== Mus musculus Fibronectin type-III domain-containing protein 3A (Fndc3a) ==

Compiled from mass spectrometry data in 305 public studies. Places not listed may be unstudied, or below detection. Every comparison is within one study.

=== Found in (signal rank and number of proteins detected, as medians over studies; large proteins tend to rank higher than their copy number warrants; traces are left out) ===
- pancreas: no. 760 of 7000 (3 studies, 150 to 970)
- Paneth cells (Mus musculus with Salmonella enterica): no. 720 of 4600 (1 study)
- N9 microglia: no. 900 of 6300 (1 study)
- Paneth cells: no. 770 of 4600 (1 study)
- colon epithelium (Mus musculus with Citrobacter rodentium): no. 950 of 6300 (1 study)
- cortical astrocytes: no. 1100 of 6500 (1 study)
- peritoneal mast cells: no. 940 of 4700 (1 study)
- NSC-34 cells: no. 1100 of 6300 (1 study)
- pancreatic islets: no. 1100 of 5900 (5 studies, 770 to 1400)
- fibroblasts: no. 1400 of 7900 (1 study)
- colon epithelial cells: no. 1200 of 5800 (4 studies, 480 to 2100)
- submandibular gland: no. 1000 of 3900 (1 study)
- ML-1 cells: no. 1400 of 7000 (1 study)
- small intestine epithelium: no. 1300 of 4900 (1 study)
- lacrimal gland: no. 700 of 1500 (1 study)
- pericytes: no. 1300 of 5000 (1 study)
- liver sinusoidal endothelial cells: no. 1600 of 6500 (1 study)
- bone marrow neutrophils: no. 1300 of 4200 (1 study)
- LLC cells: no. 1500 of 5500 (1 study)
- sublingual gland: no. 1300 of 3900 (1 study)
- gastric epithelial cells: no. 1400 of 4400 (1 study)
- liver-recruited macrophages: no. 1500 of 4600 (1 study)
- Ba/F3 cells: no. 1500 of 4900 (1 study)
- cancer-associated fibroblasts: no. 1700 of 5500 (1 study)
- tenocytes: no. 1800 of 6200 (1 study)
- B16 cells: no. 1700 of 5600 (1 study)
- hepatocytes: no. 1900 of 6600 (3 studies, 520 to 2200)
- MIN6 cells: no. 1800 of 5600 (2 studies, 1600 to 1900)
- C2C12 cells: no. 2000 of 7200 (1 study)
- small intestine: no. 2100 of 6900 (1 study)
- skin fibroblasts: no. 1800 of 5400 (1 study)
- lung fibroblasts: no. 2200 of 7100 (1 study)
- jejunum: no. 2400 of 7600 (2 studies, 1400 to 3300)
- bone marrow-derived macrophages: no. 2100 of 6200 (8 studies, middle half 1400 to 2700)
- splenic red pulp macrophages: no. 2200 of 6400 (1 study)
- intestinal epithelial cells: no. 2300 of 7300 (1 study)
- microglia: no. 2200 of 6000 (9 studies, middle half 1800 to 2700)
- calvarial osteoblasts: no. 2000 of 4800 (1 study)
- peritoneal exudate cells: no. 2000 of 4700 (1 study)
- bone marrow-derived dendritic cells: no. 1500 of 2600 (1 study)
- Hoxb8-derived macrophages: no. 1900 of 4300 (1 study)
- colon: no. 2700 of 8200 (4 studies, 2200 to 3000)
- bone marrow-derived dendritic cells (Mus musculus with Murine coronavirus): no. 1500 of 2600 (1 study)
- liver: no. 2200 of 5300 (65 studies, middle half 1600 to 2500)
- cytotoxic T cells: no. 2500 of 6700 (4 studies, 2000 to 3900)
- embryo head: no. 2600 of 7400 (1 study)
- kidney glomerulus: no. 2900 of 8800 (1 study)
- macrophages: no. 2300 of 5500 (2 studies, 1800 to 2700)
- fetal liver HSPCs: no. 1900 of 3800 (1 study)
- preosteoclasts: no. 2400 of 5600 (1 study)
- ileum: no. 2500 of 6100 (1 study)
- spinal cord macrophages: no. 3000 of 8400 (1 study)
- CD8+ T cells: no. 2800 of 7700 (5 studies, 2200 to 4200)
- lymph node T cells: no. 2700 of 7000 (1 study)
- pancreatic epithelial cells: no. 2400 of 5400 (1 study)
- MH22a cells: no. 2700 of 6300 (1 study)
- B cells: no. 2900 of 7500 (1 study)
- embryonic fibroblasts: no. 2800 of 6700 (15 studies, middle half 1900 to 3600)
- glomeruli: no. 3400 of 9700 (1 study)
- Hepa 1-6 cells: no. 3100 of 7800 (1 study)
- T cells: no. 3100 of 7400 (1 study)
- liver endothelial cells: no. 2300 of 4100 (1 study)
- cultured microglia: no. 3000 of 7000 (1 study)
- glomerular endothelial cells: no. 2300 of 4000 (1 study)
- lung neutrophils: no. 2200 of 3800 (1 study)
- blood progenitor cells: no. 3300 of 8300 (1 study)
- brain endothelial cells: no. 2700 of 5500 (3 studies, 2600 to 3800)
- distal colon: no. 2900 of 6000 (1 study)
- CGR8 cells: no. 3000 of 6000 (1 study)
- podocytes: no. 2900 of 5500 (2 studies, 1900 to 3900)
- mesangial cells: no. 2300 of 3500 (1 study)
- Th17 cells: no. 3100 of 6000 (1 study)
- spermatocytes: no. 3300 of 7000 (1 study)
- proximal colon: no. 3000 of 5900 (1 study)
- cortical neurons: no. 3100 of 6000 (5 studies, 2900 to 4400)
- peritoneal macrophages: no. 3300 of 6800 (1 study)
- striatum: no. 3800 of 8800 (1 study)
- Neuro-2a cells: no. 3400 of 7200 (2 studies, 2800 to 4000)
- lineage-negative bone marrow cells: no. 2600 of 4000 (1 study)
- intestine: no. 3600 of 7600 (3 studies, 1500 to 4700)
- primary hepatocytes: no. 3000 of 4900 (2 studies, 2700 to 3200)
- embryonic stem cells: no. 3300 of 6100 (11 studies, middle half 3000 to 4000)
- thoracic aorta: no. 3800 of 7900 (1 study)
- astrocytes: no. 3500 of 6800 (2 studies, 3000 to 4000)
- BV-2 cells: no. 3400 of 6200 (3 studies, 1700 to 3900)
- stomach: no. 3800 of 7700 (3 studies, 3300 to 4500)
- glomerulus: no. 3500 of 6300 (3 studies, 2600 to 3600)
- alveolar macrophages: no. 2800 of 4000 (1 study)
- sperm: no. 2900 of 4200 (1 study)
- head: no. 3400 of 5800 (1 study)
- spleen: no. 3800 of 7400 (6 studies, 3100 to 4500)
- CD4+ T cells: no. 3700 of 7100 (3 studies, 3500 to 4600)
- B16-F10 cells: no. 3800 of 7400 (1 study)
- brown adipose tissue: no. 3000 of 4700 (1 study)
- intestinal organoids: no. 3300 of 5300 (2 studies, 3100 to 3400)
- lung tumor: no. 3400 of 5500 (1 study)
- natural killer cells: no. 3100 of 4600 (1 study)
- cultured hippocampal neurons: no. 3000 of 4400 (1 study)
- aorta: no. 3200 of 4800 (1 study)
- pluripotent stem cells: no. 3800 of 7000 (1 study)
- hypothalamus: no. 3800 of 6700 (4 studies, 2300 to 4000)
- cortical neurons (Mus musculus with West Nile virus): no. 3200 of 4800 (1 study)
- γδT17 cells: no. 3700 of 6100 (1 study)
- kidney: no. 3800 of 6600 (10 studies, middle half 3100 to 4400)
- round spermatids: no. 3900 of 7000 (1 study)
- Th2 cells: no. 4000 of 7200 (2 studies, 3200 to 4800)
- testis: no. 4400 of 8500 (4 studies, 2200 to 5400)
- lung: no. 3900 of 6800 (10 studies, middle half 2800 to 4800)
- embryonic cerebral cortex: no. 3800 of 6200 (2 studies, 3300 to 4300)
- brain: no. 4200 of 7600 (7 studies, 2200 to 5100)
- RAW264.7 cells: no. 3700 of 5500 (2 studies, 3300 to 4000)
- IMG microglial cells: no. 4300 of 7700 (2 studies, 4000 to 4700)
- thalamus: no. 4600 of 8800 (1 study)
- NIH-3T3 cells: no. 3900 of 6200 (2 studies, 3900 to 4000)
- anterior presomitic mesoderm: no. 4400 of 7500 (1 study)
- sciatic nerve: no. 4300 of 7100 (2 studies, 3600 to 5000)
- embryo: no. 3800 of 5700 (1 study)
- mini-oocytes: no. 4000 of 6000 (1 study)
- bEnd.3 cells: no. 3800 of 5600 (1 study)
- primary neurons: no. 4900 of 9200 (1 study)
- pancreatic cancer cells: no. 4300 of 7100 (1 study)
- ovary: no. 4300 of 6900 (2 studies, 3800 to 4700)
- thymus: no. 4600 of 8000 (1 study)
- somites: no. 4500 of 7500 (1 study)
- hippocampus: no. 4500 of 7500 (4 studies, 2900 to 4900)
- hepatoma cells: no. 4800 of 8600 (1 study)
- forebrain: no. 4500 of 7600 (1 study)
- dorsal root ganglion: no. 4900 of 8800 (2 studies, 4700 to 5200)
- large intestine: no. 4500 of 7300 (1 study)
- cerebral cortex: no. 4600 of 7500 (2 studies, 3800 to 5300)
- gonadal white adipocytes: no. 4700 of 7600 (1 study)
- prefrontal cortex: no. 4300 of 6200 (1 study)
- muscle stem cells: no. 4600 of 6900 (1 study)
- kidney tubules: no. 4500 of 6600 (1 study)
- posterior presomitic mesoderm: no. 4900 of 7400 (1 study)
- visceral adipose tissue: no. 5300 of 8700 (1 study)
- hippocampal neurons: no. 5200 of 8000 (1 study)
- spinal cord stem cell cultures: no. 5200 of 7700 (1 study)
- subcutaneous adipose tissue: no. 5900 of 8700 (1 study)

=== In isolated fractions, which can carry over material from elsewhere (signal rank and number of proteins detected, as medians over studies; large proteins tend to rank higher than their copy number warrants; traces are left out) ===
- bone marrow-derived dendritic cells, phagosomes: no. 320 of 2300 (1 study)
- spleen, integral membranes: no. 320 of 2200 (1 study)
- intestine, integral membranes: no. 440 of 1900 (1 study)
- pluripotent stem cells, chromatin: no. 1600 of 5600 (1 study)
- liver, nuclear extract: no. 1800 of 6500 (1 study)
- bone marrow, membranes: no. 2400 of 8900 (1 study)

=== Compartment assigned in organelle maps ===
- endoplasmic reticulum and golgi apparatus: E14TG2a cells
- endoplasmic reticulum (UniProt gives Golgi): cortical neurons

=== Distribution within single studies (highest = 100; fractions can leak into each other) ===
- liver 100, kidney 43, brain 31
- fractions of neural stem cells: nucleus 100, whole 60, cytosol 17

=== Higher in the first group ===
- TLR9 ligand added vs none, in wild-type B cells stimulated with anti-IgM and anti-CD40 [splenic CD23+ B cells from mice, purified and stimulated in vitro]: 1.5-fold (n=4)
- TLR9 ligand added vs none, in Rock1 knockout B cells stimulated with anti-IgM and anti-CD40 [splenic CD23+ B cells from mice, purified and stimulated in vitro]: 1.5-fold (n=4)
- LPS (24 h) vs untreated, wild type [bone marrow-derived macrophages from mice]: 4.4-fold (n=3)
- LPS vs untreated [bone marrow-derived macrophages of C57BL/6 mice differentiated in culture with CSF1]: 3.4-fold (n=3)
- LPS (10 ng/ml, 24 h) vs untreated [bone marrow-derived macrophages differentiated in vitro with M-CSF from C57BL/6J mice]: 2.4-fold (n=4)
- 24 h starvation vs untreated [cultured Kras-driven mouse cancer cells (PMXS vector control line)]: 1.3-fold (n=3)
- CD3/CD28 activation for 48 h vs non-stimulated, empty vector [primary CD4+ T cells from mice transduced with an empty vector]: 1.8-fold (n=4)
- Dot1l knockout vs wild type [mouse CD8 T cells activated and expanded in culture for 8 days]: 2.2-fold (n=4)
- wild-type C. rodentium-attached cells (6 dpi) vs uninfected [EpCAM+ colonic epithelial cells sorted from distal colon of C57BL/6 mice]: 2.1-fold (n=3)
- CRM12 C. rodentium-attached cells (6 dpi) vs uninfected [EpCAM+ colonic epithelial cells sorted from distal colon of C57BL/6 mice]: 2.1-fold (n=3)
- C. rodentium-attached vs non-attached cells, wild-type infection at 6 dpi [EpCAM+ colonic epithelial cells sorted from distal colon of C57BL/6 mice]: 1.4-fold (n=3)
- C. rodentium-attached vs non-attached cells, CRM12 infection at 6 dpi [EpCAM+ colonic epithelial cells sorted from distal colon of C57BL/6 mice]: 1.5-fold (n=3)
- CYLD-deficient vs wild-type, day 3 of reprogramming [mouse embryonic fibroblasts and early iPSC colonies during reprogramming with Yamanaka factors]: 1.6-fold (n=3)
- 120 h vs 0 h [mouse embryonic stem cell-derived gastruloids]: 1.7-fold (n=3)
- LPS (24 h) vs untreated, in wild type cells [immortalized adult-derived mouse microglial (IMG) cells]: 1.9-fold (n=3)
- LPS (24 h) vs untreated, in Kdm5b knockout cells [immortalized adult-derived mouse microglial (IMG) cells]: 1.6-fold (n=3)
- LPS (6 h) vs untreated [immortalised bone marrow-derived macrophages (iBMDM) from mice, control sgRNA]: 1.8-fold (n=4)
- LPS (12 h) vs untreated [immortalised bone marrow-derived macrophages (iBMDM) from mice, control sgRNA]: 1.6-fold (n=4)
- late 2-cell embryo vs late 1-cell embryo [mouse oocytes and preimplantation embryos]: 2.8-fold (n=3)
- DEN-induced tumor vs saline-treated liver [mitochondria isolated from liver of adult C3H/HeJ mice]: 1.6-fold (n=8)
- DEN-induced tumor vs nontumor tissue of DEN-treated mice [mitochondria isolated from liver of adult C3H/HeJ mice]: 1.7-fold (n=9)
- Neisseria OMVs (50 µg/mL, 24 h) vs PBS [mouse macrophages in culture]: 2.8-fold (n=3)
- LPS (100 ng/ml, 24 h) vs untrained [macrophages differentiated in culture from mouse Hoxb8 progenitors with M-CSF]: 2.7-fold (n=4)
- poly(I:C) (10 µg/ml, 24 h) vs untrained [macrophages differentiated in culture from mouse Hoxb8 progenitors with M-CSF]: 2.8-fold (n=4)
- 4F mini-oocytes (day 21) vs in vivo fully grown oocytes [oocyte-like cells (mini-oocytes) induced in culture from mouse embryonic stem cells vs fully grown oocytes collected from ovaries of mice]: 1.8-fold (n=3)
- CpG vs mock [MutuDC dendritic cell line from mouse]: 6.8-fold (n=3)
- anoxia vs normoxia, both in stiff collagen matrix [NIH 3T3 mouse fibroblasts embedded in 3D collagen type I matrices]: 2-fold (n=3)
- 24 h 2D culture of primary hepatocytes vs whole liver [primary hepatocytes isolated from liver of adult male C57BL/6NTac mice and 2D-cultured vs liver of adult male C57BL/6NTac mice]: 2.2-fold (n=8)
- IFN-γ and LPS (24 h) vs untreated [mouse RAW264.7 macrophage cell line]: 4.1-fold (n=3, technical repeats)
- LPS vs untreated, in ROSA control knockout cells [RAW264.7-Dox-Cas9 mouse macrophage cells with Cas9 induced by doxycycline]: 2.1-fold (n=3)
- round spermatids vs late diplotene spermatocytes [sorted male germ cells from mouse testis]: 1.6-fold (n=3)
- early diplotene vs late pachytene spermatocytes [sorted male germ cells from mouse testis]: 1.5-fold (n=3)
- 4 weeks vs 1 week of age [spleen of C57BL/6J mice]: 1.7-fold (n=10)
- hypoxia vs normoxia, wild type [murine T cells]: 2.8-fold (n=4)

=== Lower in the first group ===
- anti-IgM (40 h) vs naive [B cells purified from lymph nodes of adult C57BL/6 mice]: 3.1-fold (n=3)
- LPS plus dexamethasone vs LPS alone (24 h) [bone marrow-derived macrophages differentiated in vitro with M-CSF from C57BL/6J mice]: 1.6-fold (n=4)
- FOXK1 overexpression vs empty vector, both activated with CD3/CD28 for 48 h [primary CD4+ T cells from mice transduced with a Foxk1 vector vs primary CD4+ T cells from mice transduced with an empty vector]: 1.7-fold (n=4)
- Usp30 knockout vs wild type, IL-2 maintained [in vitro activated cytotoxic T lymphocytes from mouse, maintained in IL-2]: 1.6-fold (n=4)
- day 3 vs day 0 of reprogramming, wild-type [mouse embryonic fibroblasts and early iPSC colonies during reprogramming with Yamanaka factors]: 2.1-fold (n=3)
- day 3 vs day 0 of reprogramming, CYLD-deficient [mouse embryonic fibroblasts and early iPSC colonies during reprogramming with Yamanaka factors]: 2-fold (n=3)
- 24 h of epiblast-like cell induction vs untreated [mouse embryonic stem cells (E14TG2a) differentiated towards epiblast-like cells]: 1.5-fold (n=4)
- 48 h of epiblast-like cell induction vs untreated [mouse embryonic stem cells (E14TG2a) differentiated towards epiblast-like cells]: 1.6-fold (n=4)
- 72 h of epiblast-like cell induction vs untreated [mouse embryonic stem cells (E14TG2a) differentiated towards epiblast-like cells]: 1.6-fold (n=4)
- liver-specific Lonp1 knockout vs wild type [liver of mice]: 1.6-fold (n=3)
- 32 °C vs 37 °C, both in 350 mOsm/l medium [quiescent primary lung fibroblasts from mice, grown to confluence in culture]: 1.4-fold (n=2)
- ERK inhibitor (24 h) vs DMSO [primary myoblasts isolated from mouse gastrocnemius muscle and expanded in culture]: 2.4-fold (n=3)
- early pachytene vs zygotene spermatocytes [sorted male germ cells from mouse testis]: 1.5-fold (n=3)

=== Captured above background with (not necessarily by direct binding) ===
- hydroxylamine-treated vs no-hydroxylamine control, untreated cells [acyl-biotin exchange pull-downs from immortalized mouse bone marrow-derived macrophages]: 4.7-fold (n=3)
- CLOCK pull-down vs IgG control, ZT7 [chromatin immunoprecipitates from formaldehyde-crosslinked liver of C57BL/6N mice]: 3.9-fold (n=4)

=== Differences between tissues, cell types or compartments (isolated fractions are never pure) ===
- MoVes vs large EVs [extracellular vesicles from mouse 4T1 breast cancer cells]: 4.8-fold lower (n=3)
- brain capillary fraction vs whole brain lysate [Mus musculus]: 2.1-fold higher (n=4)
- isolated brain endothelial cells vs full brain tissue [Mus musculus]: 4.4-fold higher (n=4)
- kidney vs brain [Mus musculus]: 1.4-fold higher (n=2)
- kidney vs liver, ZT4 [Mus musculus nuclear extract]: 5.5-fold lower (n=3)
- kidney vs liver, ZT7 [Mus musculus nuclear extract]: 3.5-fold lower (n=3)
- kidney vs liver, ZT10 [Mus musculus nuclear extract]: 2.2-fold lower (n=3)
- liver vs brain [Mus musculus]: 3.2-fold higher (n=2)
- lung vs liver, ZT7 [Mus musculus nuclear extract]: 3.5-fold lower (n=3)
- nucleus vs cytosol [mouse neural stem cells]: 5.1-fold higher (n=4)
- pDC vs cDC1 [Mus musculus]: 2.5-fold higher (n=4)

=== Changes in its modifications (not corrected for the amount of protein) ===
- S100 phosphorylation (Q8BX90): HBSS starvation (1 h) vs fed DMEM, in ULK1-re-expressing cells [ULK1/ULK2 double knockout mouse embryonic fibroblasts]: 2.3-fold lower (n=5)
- S1014 phosphorylation (Q8BX90): HBSS starvation (1 h) vs fed DMEM, in ULK1-re-expressing cells [ULK1/ULK2 double knockout mouse embryonic fibroblasts]: 2.1-fold lower (n=5)
- S202 phosphorylation (Q8BX90): high KCl (56 mM, 5 min) vs low KCl (5.6 mM, 5 min) [cultured hippocampal neurons from mouse embryos (DIV21)]: 1.4-fold higher (n=4)
- S203 phosphorylation (Q8BX90): long-acting glucagon analogue vs vehicle, chow diet [liver of mice]: 1.7-fold lower (n=4)
- S203 phosphorylation (Q8BX90): 450 mOsm/l medium vs 350 mOsm/l control, both at 37 °C [quiescent primary lung fibroblasts from mice, grown to confluence in culture]: 1.4-fold higher (n=2)
- S203 and/or S207 phosphorylation (Q8BX90): dexamethasone vs untreated, both insulin-stimulated [mouse 3T3-L1 adipocytes differentiated in culture]: 1.6-fold lower (n=4)
- S203 and/or S207 phosphorylation (Q8BX90): dexamethasone vs untreated, both unstimulated [mouse 3T3-L1 adipocytes differentiated in culture]: 1.9-fold lower (n=4)
- S207 phosphorylation (Q8BX90): ruxolitinib and EPO vs EPO alone, wild-type JAK2 [mouse Ba/F3 pro-B cells expressing JAK2]: 1.7-fold lower (n=4)
- S207 phosphorylation (Q8BX90): quizartinib (24 h) vs untreated [mouse Ba/F3 cells expressing FLT3-ITD with the insertion in the juxtamembrane domain]: 2-fold lower (n=4)
- S207 phosphorylation (Q8BX90): long-acting glucagon analogue vs vehicle, chow diet [liver of mice]: 2.3-fold lower (n=4)
- S213 phosphorylation (Q8BX90): JAK2 V617F vs wild-type JAK2, both untreated [mouse Ba/F3 pro-B cells expressing JAK2]: quantified only in WT untreated (n=4)
- S213 phosphorylation (Q8BX90): TrkC D240A;D242A knock-in vs wild type [cortex of 4-6 week-old mice]: 1.3-fold lower (n=4)
- S213 phosphorylation (Q8BX90): long-acting glucagon analogue vs vehicle, chow diet [liver of mice]: 1.7-fold lower (n=4)
- S244 phosphorylation (Q8BX90): HBSS starvation (1 h) vs fed DMEM, in ULK1-re-expressing cells [ULK1/ULK2 double knockout mouse embryonic fibroblasts]: 1.9-fold lower (n=5)
- S244 phosphorylation (Q8BX90): 30 min of epiblast-like cell induction vs untreated [mouse embryonic stem cells (E14TG2a) differentiated towards epiblast-like cells]: quantified only in 30 min (n=4)
- S244 phosphorylation (Q8BX90): 4OHT induction of cRAF-ErT2 (2 h) vs non-induced, both with DMSO [Erk1-knockout, Erk2-null mouse embryonic stem cells expressing analogue-sensitive Erk2 Q103A and inducible cRAF-ErT2]: 8.6-fold higher (n=3)
- S244 phosphorylation (Q8BX90): 1-NM-PP1 vs DMSO pretreatment, both with 4OHT induction [Erk1-knockout, Erk2-null mouse embryonic stem cells expressing analogue-sensitive Erk2 Q103A and inducible cRAF-ErT2]: 5.7-fold lower (n=3)
- S244 phosphorylation (Q8BX90): 32 °C vs 37 °C, both in 350 mOsm/l medium [quiescent primary lung fibroblasts from mice, grown to confluence in culture]: 3.3-fold lower (n=2)
- S244 phosphorylation (Q8BX90): norepinephrine (30 min) vs untreated [isolated pancreatic islets of mice]: 1.6-fold lower (n=3)